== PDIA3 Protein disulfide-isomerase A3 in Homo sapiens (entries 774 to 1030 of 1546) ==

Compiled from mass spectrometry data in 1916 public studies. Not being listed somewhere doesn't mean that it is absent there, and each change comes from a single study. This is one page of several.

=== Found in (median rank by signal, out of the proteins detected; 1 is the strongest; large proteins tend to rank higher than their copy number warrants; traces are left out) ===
143B cells — rank 160 of 4500 (1 study)
kidney — rank 130 of 2700 (10 studies, middle half 95 to 180)
carotid atherosclerotic plaque — rank 140 of 3000 (2 studies, 77 to 200)
epiretinal membrane — rank 85 of 1200 (1 study)
thrombus — rank 110 of 1800 (2 studies, 63 to 150)
Huh7 xenograft tumor (Homo sapiens with Mus musculus) — rank 170 of 4400 (1 study)
left atrium — rank 180 of 5300 (1 study)
brain — rank 170 of 4500 (4 studies, 110 to 520)
iPSC-derived neural stem cells (Homo sapiens with Dengue virus) — rank 99 of 1500 (1 study)
epithelial cells — rank 140 of 2900 (1 study)
intracellular in epithelial cells (Pseudomonas aeruginosa with Homo sapiens) — rank 170 of 4200 (1 study)
synovial membrane — rank 220 of 7000 (1 study)
blood neutrophils — rank 150 of 3500 (10 studies, middle half 120 to 200)
cartilage — rank 65 of 620 (1 study)
CA1 region of hippocampus — rank 190 of 5300 (1 study)
visceral adipose tissue — rank 120 of 2300 (3 studies, 93 to 150)
menstrual blood-derived mesenchymal stem cells — rank 94 of 1300 (1 study)
HPB-ALL cells — rank 150 of 3200 (1 study)
SU-DIPGXIII cells — rank 140 of 2600 (1 study)
retina — rank 170 of 4100 (2 studies)
dental pulp — rank 80 of 870 (1 study)
cultured breast cell line — rank 230 of 6900 (1 study)
alveoli — rank 100 of 1400 (1 study)
Mast97 cells — rank 260 of 8700 (1 study)
subcutaneous adipose tissue — rank 160 of 3100 (4 studies, 100 to 190)
HD-MB03 cells — rank 190 of 4300 (2 studies, 95 to 280)
entorhinal cortex — rank 200 of 4800 (1 study)
substantia nigra — rank 160 of 3200 (4 studies, 130 to 300)
uterine fluid — rank 140 of 2400 (1 study)
OV81.2 cells — rank 240 of 7200 (1 study)
RT-112 cells — rank 150 of 2600 (2 studies, 55 to 240)
gastric tumor tissue immune cells — rank 120 of 1600 (1 study)
HEK293T cells (Homo sapiens with Severe acute respiratory syndrome coronavirus 2) — rank 220 of 5200 (1 study)
hippocampus — rank 190 of 4100 (4 studies, 170 to 420)
glomeruli — rank 85 of 790 (5 studies, 77 to 220)
NCM460 cells — rank 110 of 1300 (1 study)
NCI-H23 cells — rank 220 of 5400 (2 studies, 59 to 390)
vertebral bone — rank 58 of 360 (1 study)
MSTO-211H spheroids — rank 59 of 360 (1 study)
muscle-tendon tissue — rank 170 of 3000 (1 study)
SUIT-2.028 cells — rank 130 of 1700 (1 study)
kidney stone — rank 64 of 400 (1 study)
iPSC-derived neural stem cells — rank 120 of 1500 (1 study)
tonsil — rank 190 of 3600 (2 studies, 140 to 240)
cervix — rank 69 of 460 (1 study)
dorsolateral prefrontal cortex — rank 170 of 2800 (1 study)
skin — rank 140 of 1800 (17 studies, middle half 120 to 170)
left atrial appendage — rank 150 of 2200 (1 study)
lymph node perfusate — rank 130 of 1500 (1 study)
epidermis of skin equivalent — rank 200 of 3700 (1 study)
outer annulus fibrosus — rank 130 of 1500 (1 study)
breast lobules — rank 100 of 900 (1 study)
KCNR cells — rank 320 of 8700 (1 study)
P12-ICHIKAWA cells — rank 200 of 3300 (1 study)
SEM cells — rank 310 of 8100 (1 study)
perirhinal cortex — rank 240 of 4900 (1 study)
ocular surface — rank 140 of 1600 (1 study)
motor cortex — rank 190 of 3000 (1 study)
nasal secretions — rank 130 of 1400 (1 study)
A375R cells — rank 270 of 5600 (1 study)
sonicate fluid — rank 150 of 1900 (2 studies, 98 to 210)
brainstem — rank 230 of 4000 (1 study)
olfactory bulb — rank 200 of 3000 (2 studies, 170 to 230)
cortical plate — rank 180 of 2600 (1 study)
epidermis — rank 160 of 1900 (5 studies, 62 to 210)
SUP-T1 cells — rank 190 of 2700 (2 studies, 100 to 280)
leukocytes — rank 110 of 880 (1 study)
mural thrombus — rank 160 of 1700 (1 study)
gingival crevicular fluid (Homo sapiens with microbial community) — rank 190 of 2500 (1 study)
MAST109 cells — rank 360 of 8700 (1 study)
frontal cortex — rank 230 of 3500 (6 studies, 170 to 590)
cerebellum — rank 240 of 3700 (5 studies, 160 to 410)
articular cartilage — rank 97 of 630 (3 studies, 49 to 160)
tear fluid and conjunctival cells — rank 130 of 1100 (1 study)
WM989-A6-G3 cells — rank 67 of 280 (1 study)
gastric tumor stroma — rank 160 of 1500 (1 study)
left ventricle — rank 290 of 5000 (5 studies, 220 to 340)
frontal lobe — rank 220 of 3000 (1 study)
intestine — rank 200 of 2400 (2 studies, 100 to 300)
arterial media — rank 110 of 670 (1 study)
MDA-MB-231-LM2 cells — rank 320 of 5600 (1 study)
stratum corneum — rank 250 of 3500 (1 study)
abdominal aorta — rank 100 of 600 (1 study)
trigeminal ganglion — rank 200 of 2300 (1 study)
mammary gland — rank 130 of 950 (1 study)
gingival crevicular fluid — rank 130 of 880 (1 study)
dermis — rank 210 of 2300 (3 studies, 75 to 290)
tear fluid — rank 210 of 2400 (7 studies, 89 to 670)
meninges — rank 230 of 2800 (2 studies, 210 to 260)
tubulointerstitium — rank 160 of 1300 (1 study)
temporal cortex — rank 310 of 4800 (2 studies, 300 to 320)
dermal interstitial fluid — rank 160 of 1300 (1 study)
cerebral cortex — rank 300 of 4600 (6 studies, 240 to 410)
LN-18 cells — rank 220 of 2300 (1 study)
buccal epithelial cells — rank 97 of 440 (1 study)
anus — rank 230 of 2600 (1 study)
gingiva — rank 180 of 1400 (1 study)
sural nerve — rank 140 of 920 (1 study)
uterosacral ligament — rank 140 of 870 (1 study)
OSU-CLL cells — rank 140 of 840 (1 study)
femoral artery — rank 290 of 3600 (1 study)
sputum — rank 180 of 1400 (4 studies, 160 to 260)
tumor interstitial fluid — rank 180 of 1400 (2 studies, 78 to 280)
prefrontal cortex — rank 200 of 1600 (3 studies, 180 to 550)
feces (microbial community with Homo sapiens) — rank 200 of 1600 (1 study)
cerebellar cortex — rank 170 of 1100 (2 studies, 160 to 170)
carotid artery — rank 180 of 1300 (2 studies, 170 to 180)
C-33 A cells — rank 180 of 1400 (1 study)
lens capsule — rank 130 of 680 (2 studies, 81 to 180)
semen — rank 180 of 1300 (2 studies, 160 to 190)
spinal cord — rank 150 of 820 (1 study)
interventricular septum — rank 380 of 5400 (1 study)
heart left ventricle — rank 290 of 3100 (5 studies, 280 to 490)
right atrial appendage — rank 340 of 3900 (1 study)
inner annulus fibrosus — rank 170 of 970 (1 study)
vertebral bone marrow — rank 150 of 760 (1 study)
NP/inner annulus fibrosus — rank 180 of 990 (1 study)
seminal vesicle — rank 240 of 1800 (1 study)
LM2 cells — rank 490 of 7400 (1 study)
left ventricle myocardium — rank 310 of 2700 (3 studies, 280 to 860)
telencephalic organoids — rank 460 of 5900 (1 study)
cerebellar white matter — rank 180 of 890 (1 study)
middle temporal gyrus — rank 360 of 3200 (1 study)
medial ganglionic eminence — rank 180 of 760 (1 study)
seminal plasma — rank 180 of 780 (1 study)
sensorimotor cortex — rank 370 of 3200 (1 study)
amygdala — rank 270 of 1700 (1 study)
nucleus pulposus — rank 190 of 830 (1 study)
bronchoalveolar lavage fluid — rank 290 of 1800 (5 studies, 81 to 400)
right ventricle myocardium — rank 350 of 2600 (1 study)
umbilical artery — rank 150 of 500 (1 study)
striatum — rank 200 of 840 (1 study)
vestibular schwannoma — rank 160 of 530 (1 study)
lateral ganglionic eminence — rank 190 of 770 (1 study)
appendix — rank 320 of 2000 (1 study)
peritoneum — rank 130 of 320 (1 study)
skin dermal-epidermal junction — rank 220 of 920 (1 study)
dorsal subventricular zone — rank 210 of 770 (1 study)
heart — rank 390 of 2800 (5 studies, 180 to 460)
myocardium — rank 410 of 2800 (1 study)
bone marrow-derived mesenchymal stromal cells — rank 200 of 650 (1 study)
lung fibroblasts on scaffold — rank 160 of 390 (1 study)
breast milk — rank 170 of 460 (1 study)
medulla oblongata — rank 430 of 2900 (1 study)
blood — rank 470 of 3400 (1 study)
bile — rank 370 of 2000 (2 studies, 360 to 380)
temporal lobe — rank 500 of 3800 (1 study)
parietal cortex — rank 500 of 3700 (1 study)
occipital cortex — rank 520 of 3800 (1 study)
lymph — rank 130 of 250 (1 study)
coronary artery smooth muscle cells — rank 530 of 3800 (1 study)
white matter — rank 380 of 2000 (6 studies, 220 to 460)
saliva — rank 230 of 650 (12 studies, middle half 190 to 320)
bronchoalveolar lavage fluid (Homo sapiens with Severe acute respiratory syndrome coronavirus 2) — rank 240 of 720 (1 study)
inner limiting membrane — rank 230 of 670 (1 study)
subplate — rank 270 of 830 (1 study)
blood serum — rank 290 of 980 (2 studies, 150 to 440)
red blood cells — rank 220 of 520 (4 studies, 32 to 520)
soleus muscle — rank 670 of 4700 (2 studies, 330 to 1000)
infected red blood cells (Plasmodium falciparum with Homo sapiens) — rank 430 of 1900 (1 study)
brain capillary — rank 200 of 390 (1 study)
amniotic fluid cells — rank 430 of 1800 (3 studies, 56 to 460)
saliva (microbial community with Homo sapiens) — rank 340 of 1100 (1 study)
low-grade serous ovarian cancer cells — rank 610 of 3400 (1 study)
cerebral arteries — rank 220 of 430 (1 study)
lens — rank 340 of 980 (1 study)
drain fluid — rank 430 of 1500 (1 study)
surgical drain fluid — rank 460 of 1700 (1 study)
skeletal muscle — rank 530 of 2100 (17 studies, middle half 480 to 680)
brain parenchyma — rank 280 of 570 (1 study)
sweat — rank 360 of 920 (2 studies, 350 to 360)
type 2 skeletal muscle fibers — rank 580 of 1900 (1 study)
type 1 skeletal muscle fibers — rank 580 of 1900 (1 study)
peripheral nerve — rank 290 of 450 (1 study)
hair shaft — rank 290 of 440 (1 study)
cancer-associated fibroblasts — rank 1200 of 6700 (2 studies, 64 to 2300)
skeletal muscle fibers — rank 660 of 2200 (7 studies, 570 to 800)
aqueous humor — rank 470 of 1100 (3 studies, 430 to 580)
blood plasma — rank 390 of 720 (8 studies, middle half 360 to 440)
bone marrow reticulocytes — rank 630 of 1700 (1 study)
cerebrospinal fluid — rank 480 of 1000 (17 studies, middle half 430 to 600)
intervertebral disc (Homo sapiens with Mycobacterium tuberculosis) — rank 580 of 1400 (1 study)
vitreous humor — rank 380 of 560 (1 study)
urine — rank 820 of 2100 (6 studies, 220 to 1700)
follicular fluid — rank 560 of 980 (1 study)
cancer cell lines — rank 1500 of 6900 (2 studies, 54 to 3000)
wound fluid — rank 510 of 750 (1 study)
dental plaque (microbial community with Homo sapiens) — rank 1000 of 2500 (1 study)
liver microtissues — rank 860 of 1300 (1 study)
intervertebral disc — rank 950 of 1400 (1 study)

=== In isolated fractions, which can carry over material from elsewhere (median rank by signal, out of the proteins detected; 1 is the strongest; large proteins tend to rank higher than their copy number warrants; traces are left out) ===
HEK293T cells, SEC61b-positive ER membrane vesicles — rank 1 of 1700 (1 study)
HEK293T cells, REEP5-positive ER membrane vesicles — rank 5 of 3700 (1 study)
Kelly cells, plasma membrane — rank 5 of 3400 (1 study)
placenta, culture medium — rank 2 of 360 (1 study)
PC-3 cells, membranes — rank 11 of 4600 (1 study)
umbilical vein endothelial cells, mitochondria — rank 9 of 2900 (1 study)
SH-SY5Y cells, plasma membrane — rank 14 of 4600 (1 study)
AGS cells, extracellular vesicles — rank 8 of 1400 (1 study)
NCI-H358 cells in decellularized lung scaffold, extracellular matrix extract (Homo sapiens with Rattus norvegicus) — rank 12 of 3000 (1 study)
MDA-MB-231 cells, membranes — rank 15 of 4300 (1 study)
umbilical vein endothelial cells, mitochondria (Homo sapiens with Acinetobacter baumannii) — rank 12 of 2600 (1 study)
IMR-5 cells, plasma membrane — rank 16 of 4500 (1 study)
pancreatic cancer stem cells, culture medium — rank 9 of 1400 (1 study)
AGS cells, extracellular vesicles (Homo sapiens with Helicobacter pylori) — rank 10 of 1600 (1 study)
K562 cells, mitochondria — rank 15 of 3100 (1 study)
fibroblasts, mitochondria — rank 13 of 2300 (1 study)
NGP cells, plasma membrane — rank 20 of 5500 (1 study)
glioblastoma cells, mitochondria-associated membranes — rank 25 of 7500 (1 study)
neuroblastoma xenograft, plasma membrane — rank 19 of 4300 (1 study)
K562 cells, mitochondria soluble fraction — rank 14 of 2200 (1 study)
liver, microsomes — rank 19 of 3800 (1 study)
NB-EBC1 cells, plasma membrane — rank 22 of 5000 (1 study)
engineered vascular tissue, soluble extract — rank 28 of 8100 (1 study)
retinal pigment epithelium, mitochondria-enriched fraction — rank 21 of 4100 (1 study)
colorectal cancer cell lines, culture medium — rank 21 of 4100 (1 study)
NBL-S cells, plasma membrane — rank 23 of 4800 (1 study)
U2OS cells, mitochondria-enriched membranes — rank 21 of 3900 (1 study)
fibroblasts, mitochondria-enriched membranes — rank 19 of 3100 (1 study)
pancreatic cancer cells, culture medium — rank 13 of 1300 (1 study)
pancreatic ductal adenocarcinoma cells, secretome — rank 20 of 3100 (1 study)
HEK293 cells, soluble fraction — rank 24 of 4300 (1 study)
kidney organoids, cellular fraction — rank 26 of 4100 (1 study)
BV-173 cells, cell surface — rank 21 of 2500 (1 study)
KM12L4a cells, culture medium — rank 22 of 2700 (1 study)
SiHa cells, cytoplasm — rank 21 of 2200 (1 study)
trophectoderm stem cells, cell surface — rank 15 of 1000 (1 study)
SH-SY5Y cells, cell surface — rank 24 of 2300 (1 study)
RPMI 8226 cells, cell surface — rank 28 of 2900 (2 studies, 16 to 39)
HBEC34-KT cells, culture medium — rank 19 of 1400 (1 study)
U2OS cells, mitochondrial membranes — rank 31 of 3600 (1 study)
NLF cells, plasma membrane — rank 34 of 4300 (1 study)
HEK293 cells, mitochondria — rank 28 of 2900 (7 studies, 22 to 130)
HEK293F cells, microsomes — rank 32 of 3500 (1 study)
metastatic melanoma tissue, extracellular vesicles — rank 42 of 6000 (1 study)
JEG-3 cells, extracellular vesicles (Homo sapiens with Zika virus) — rank 22 of 1600 (1 study)
MOLM-13 cells, mitochondria — rank 25 of 2100 (1 study)
activated naive B cells, organelles — rank 12 of 470 (1 study)
foreskin fibroblasts, cytoplasm — rank 43 of 5900 (1 study)
HEK293T cells, microsomes — rank 46 of 6400 (1 study)
SUP-B15 cells, cell surface — rank 28 of 2300 (1 study)
NCCIT cells, membranes — rank 34 of 3400 (1 study)
JEG-3 cells, extracellular vesicles — rank 24 of 1600 (1 study)
myeloma plasma cells, cell surface — rank 27 of 2000 (1 study)
fibroblasts, organelles — rank 49 of 6700 (1 study)
adipocytes, mitochondria — rank 27 of 2000 (1 study)
appendix, lysosome-enriched fraction — rank 28 of 2100 (1 study)
fibroblasts, organelles (Homo sapiens with Murine respirovirus) — rank 51 of 6700 (1 study)
ASC52telo cells, extracellular vesicles — rank 38 of 3700 (1 study)
N/TERT keratinocytes, culture medium — rank 17 of 740 (1 study)
TOM-1 cells, cell surface — rank 32 of 2300 (1 study)
SH-SY5Y cells, extracellular neuromelanin-like granules — rank 29 of 1900 (1 study)
glomerulus, cellular fraction — rank 33 of 2300 (1 study)
Caco-2 cells, culture medium — rank 32 of 2100 (2 studies, 5 to 58)
K562 cells, mitochondria insoluble fraction — rank 36 of 2700 (1 study)
lung cancer cell lines, culture medium — rank 45 of 4100 (1 study)
engineered vascular tissue, ECM-enriched extract (guanidine) — rank 65 of 7800 (1 study)
LoVo cells, culture medium — rank 34 of 2100 (1 study)